Arabidopsis thaliana At2g15240 (At2g15240/F15A23.2) [AT2G15240]

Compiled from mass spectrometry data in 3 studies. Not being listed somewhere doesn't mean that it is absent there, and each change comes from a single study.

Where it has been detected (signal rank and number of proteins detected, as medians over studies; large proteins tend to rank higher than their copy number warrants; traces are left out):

* root: no. 4700 of 7800 (2 studies, 4100 to 5300)

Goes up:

* nitrogen starvation vs control with nitrogen, in atg5 knockout [Arabidopsis thaliana plants]: 1.6x (n=4)

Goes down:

* carbon starvation vs control with carbon [Arabidopsis thaliana Col-0 plants]: 1.9x (n=4)
* carbon starvation vs control with carbon, in atg8 nine-gene mutant [Arabidopsis thaliana plants]: 2.2x (n=4)